Title: Protein content of untreated mouse Ba/F3 cells expressing FLT3-ITD in the tyrosine kinase domain [1-243 of 4869]

Mouse Ba/F3 pro-B cells depend on interleukin-3 unless they carry an active oncogenic kinase such as FLT3 with an internal tandem duplication (ITD). In these cells the duplication is inserted in the first tyrosine kinase domain. This variant is associated with poorer responses to FLT3 inhibitors. The cells were not treated.

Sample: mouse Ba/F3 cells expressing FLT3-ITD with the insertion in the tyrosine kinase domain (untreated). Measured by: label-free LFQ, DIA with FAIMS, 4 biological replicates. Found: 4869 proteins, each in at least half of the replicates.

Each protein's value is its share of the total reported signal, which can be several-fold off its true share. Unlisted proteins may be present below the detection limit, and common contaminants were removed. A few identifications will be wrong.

H2ax [P27661]  1.5%
Hsp90ab1 [P11499]  1.5%
Actb [P60710]  1.4%
Hspa8 [P63017]  1.3%
H4c1 [P62806]  1.2%
Eef1a1 [P10126]  1.1%
Pkm [P52480]  0.95%
Pgk1 [P09411]  0.93%
Tubb4b/Tubb4a [P68372]  0.89%
Ldha [P06151]  0.89%
Myh9 [Q8VDD5]  0.85%
Tpi1 [P17751]  0.82%
Aldoa [P05064]  0.69%
H2bc12/H2bc7/Hist1h2bp/… [Q8CGP1]  0.68%
Gpi [P06745]  0.67%
Calr [P14211]  0.57%
Tuba1b [P05213]  0.56%
Hsp90aa1 [P07901]  0.55%
Eef2 [P58252]  0.53%
P4hb [P09103]  0.51%
Tln1 [P26039]  0.5%
Lcp1 [Q61233]  0.5%
Ppia [P17742]  0.5%
Eno1 [P17182]  0.47%
Atp5f1b [P56480]  0.41%
Mif [P34884]  0.41%
Hnrnpa2b1 [O88569]  0.41%
Hsp90b1 [P08113]  0.41%
Rpl7 [P14148]  0.39%
Gapdh [P16858]  0.38%
Ncl [P09405]  0.37%
Tkt [P40142]  0.36%
Cfl1 [P18760]  0.34%
Pgam1 [Q9DBJ1]  0.34%
Slc25a5 [P51881]  0.33%
Rpl4 [Q9D8E6]  0.31%
Cltc [Q68FD5]  0.31%
Fasn [P19096]  0.31%
Rps3 [P62908]  0.3%
Pdia3 [P27773]  0.3%
Eif4a1 [P60843]  0.3%
Eef1g [Q9D8N0]  0.29%
Cct3 [P80318]  0.29%
Atp5f1a [Q03265]  0.29%
Vcp [Q01853]  0.28%
Vim [P20152]  0.28%
Rpl3 [P27659]  0.28%
Rps19 [Q9CZX8]  0.27%
Rack1 [P68040]  0.27%
Pfn1 [P62962]  0.27%
Hnrnpa1 [P49312]  0.26%
Eif5a [P63242]  0.26%
Rpsa [P14206]  0.26%
Prdx1 [P35700]  0.25%
Ptbp1 [P17225]  0.25%
Ran [P62827]  0.25%
Pabpc1 [P29341]  0.25%
Stip1 [Q60864]  0.25%
Hspa5 [P20029]  0.25%
Rps18 [P62270]  0.24%
Ywhae [P62259]  0.24%
Rps4x [P62702]  0.24%
Hnrnpu [Q8VEK3]  0.24%
H3c2 [P84228]  0.24%
Mybbp1a [Q7TPV4]  0.23%
Eef1b [O70251]  0.23%
Pcna [P17918]  0.23%
Flna [Q8BTM8]  0.23%
Rps10 [P63325]  0.23%
Mdh2 [P08249]  0.22%
Rpl10a [Q5XJF6]  0.22%
Hnrnpm [Q9D0E1]  0.22%
Rps12 [P63323]  0.21%
Ddx5 [Q61656]  0.21%
Txn [P10639]  0.21%
Cct6a [P80317]  0.21%
Cct8 [P42932]  0.21%
Rbm3 [O89086]  0.21%
Rpl6 [P47911]  0.2%
Prdx6 [O08709]  0.2%
Rps9 [Q6ZWN5]  0.2%
Nme2 [Q01768]  0.2%
Pcbp1 [P60335]  0.2%
Ywhaz [P63101]  0.2%
Cad [B2RQC6]  0.2%
Rps3a [P97351]  0.2%
Rps15a [P62245]  0.2%
Canx [P35564]  0.19%
Rpl7a [P12970]  0.19%
Hspd1 [P63038]  0.19%
Sptan1 [P16546]  0.19%
Nap1l1 [P28656]  0.19%
Rps5 [P97461]  0.19%
Msn [P26041]  0.19%
Rpn1 [Q91YQ5]  0.19%
Lta4h [P24527]  0.19%
Hnrnpa3 [Q8BG05]  0.18%
Gdi2 [Q61598]  0.18%
Ddx3x/D1Pas1 [Q62167]  0.18%
Pa2g4 [P50580]  0.18%
Rpl17 [Q9CPR4]  0.18%
Tpt1 [P63028]  0.18%
Tagln2 [Q9WVA4]  0.17%
Cct5 [P80316]  0.17%
Plec [Q9QXS1]  0.17%
Ddx39b [Q9Z1N5]  0.17%
Syncrip [Q7TMK9]  0.17%
Dhx9 [E9QNN1]  0.17%
Hk3 [Q3TRM8]  0.17%
Rps16 [P14131]  0.17%
S100a9 [P31725]  0.17%
Rbbp7 [Q60973]  0.17%
Eif3a [P23116]  0.17%
Rps20 [P60867]  0.16%
Kpnb1 [P70168]  0.16%
Cct7 [P80313]  0.16%
Mthfd1l [Q3V3R1]  0.16%
Cct2 [P80314]  0.16%
Set [Q9EQU5]  0.16%
Dync1h1 [Q9JHU4]  0.16%
Eef1d [P57776]  0.16%
Uba1 [Q02053]  0.16%
Rplp0 [P14869]  0.16%
Sptbn1 [Q62261]  0.15%
Prpf8 [Q99PV0]  0.15%
Hnrnpk [P61979]  0.15%
Flnb [Q80X90]  0.15%
Ptma [P26350]  0.15%
Cct4 [P80315]  0.15%
Fkbp4 [P30416]  0.15%
Ahcy [P50247]  0.15%
Psat1 [Q99K85]  0.15%
Aco2 [Q99KI0]  0.14%
Tpm3 [P21107]  0.14%
Rps21 [Q9CQR2]  0.14%
Vars1 [Q9Z1Q9]  0.14%
Cstdc5 [Q497J0]  0.14%
Ipo5 [Q8BKC5]  0.14%
Cap1 [P40124]  0.14%
Shmt2 [Q9CZN7]  0.14%
Gsto1 [O09131]  0.14%
Hspa4 [Q61316]  0.14%
Myl6 [Q60605]  0.14%
Rps25 [P62852]  0.14%
Tcp1 [P11983]  0.14%
Hnrnpl [G5E924]  0.13%
Atic [Q9CWJ9]  0.13%
Psma5 [Q9Z2U1]  0.13%
Rpl5 [P47962]  0.13%
Prdx5 [P99029]  0.13%
Actr3 [Q99JY9]  0.13%
Rps7 [P62082]  0.13%
Impdh2 [P24547]  0.13%
Dars1 [Q922B2]  0.13%
Anxa2 [P07356]  0.13%
Actn4 [P57780]  0.13%
Pgd [Q9DCD0]  0.13%
Sod1 [P08228]  0.13%
Rps11 [P62281]  0.13%
Pebp1 [P70296]  0.12%
Rpl19 [P84099]  0.12%
Phgdh [Q61753]  0.12%
Lgals1 [P16045]  0.12%
Kars1 [Q99MN1]  0.12%
Pgm1 [Q9D0F9]  0.12%
Hspa9 [P38647]  0.12%
Coro1a [O89053]  0.12%
Eprs1 [Q8CGC7]  0.12%
Wdr1 [O88342]  0.12%
Scin [Q60604]  0.12%
Snd1 [Q78PY7]  0.12%
Rpl8 [P62918]  0.12%
Ganab [Q8BHN3]  0.12%
Sfpq [Q8VIJ6]  0.11%
Eif3c [Q8R1B4]  0.11%
Rpl14 [Q9CR57]  0.11%
Iqgap1 [Q9JKF1]  0.11%
Pfkp [Q9WUA3]  0.11%
Tubb5 [P99024]  0.11%
G3bp1 [P97855]  0.11%
Rpl23a [P62751]  0.11%
Hmgb2 [P30681]  0.11%
Psmd2 [Q8VDM4]  0.11%
Rps2 [P25444]  0.11%
Fbl [P35550]  0.11%
Rpl26 [P61255]  0.1%
Taldo1 [Q93092]  0.1%
Ide [Q9JHR7]  0.1%
Snrnp200 [Q6P4T2]  0.1%
H1-3 [P43277]  0.1%
Calm1 [Q3UKW2]  0.1%
Hnrnpa0 [Q9CX86]  0.099%
Gart [Q64737]  0.099%
Rpl15 [Q9CZM2]  0.098%
Atp5pd [Q9DCX2]  0.098%
Selenbp1/Selenbp2 [P17563]  0.096%
Eif3l [Q8QZY1]  0.096%
Sf3b1 [Q99NB9]  0.095%
Rpl18a [P62717]  0.095%
Rpl9 [P51410]  0.094%
Ddx21 [Q9JIK5]  0.094%
Chd4 [Q6PDQ2]  0.094%
Rpl27 [P61358]  0.093%
Prpf19 [Q99KP6]  0.093%
Aldh18a1 [Q9Z110]  0.092%
Hnrnpf [Q9Z2X1]  0.092%
Pfkl [P12382]  0.092%
Acly [Q3V117]  0.09%
Rpl13 [P47963]  0.09%
Rbbp4 [Q60972]  0.089%
Sf3b3 [Q921M3]  0.089%
Hk2 [O08528]  0.089%
Phb1 [P67778]  0.089%
Banf1 [O54962]  0.088%
Macroh2a1 [Q9QZQ8]  0.087%
Eif4g1 [Q6NZJ6]  0.087%
Iars1 [Q8BU30]  0.086%
Ppp2r1a [Q76MZ3]  0.086%
Hdgf [P51859]  0.086%
Btf3 [Q64152]  0.086%
Xpnpep1 [Q6P1B1]  0.085%
Elp4 [Q9ER73]  0.084%
S100a8 [P27005]  0.084%
Hspe1 [Q64433]  0.084%
Nono [Q99K48]  0.083%
Ftl1 [P29391]  0.083%
Rpl10/Rpl10l [Q6ZWV3]  0.082%
Lars1 [Q8BMJ2]  0.082%
Hnrnpd [Q60668]  0.082%
Rhoa [Q9QUI0]  0.082%
Rpl24 [Q8BP67]  0.082%
Ppib [P24369]  0.081%
Ruvbl1 [P60122]  0.081%
Idh3a [Q9D6R2]  0.08%
Cand1 [Q6ZQ38]  0.079%
Cse1l [Q9ERK4]  0.079%
Mcm6 [P97311]  0.079%
Rps17 [P63276]  0.079%
Ndrg1 [Q62433]  0.078%
Pdia6 [Q922R8]  0.078%
Arpc2 [Q9CVB6]  0.078%
Dhx15 [O35286]  0.078%
Serbp1 [Q9CY58]  0.078%

The most abundant proteins are histone H2AX, HSP90-beta, cytoplasmic actin and HSC70, followed by glycolytic enzymes and translation factors. This is a typical profile for proliferating cells in culture. Plastin-2 (Lcp1), a leukocyte actin-bundling protein, is also prominent.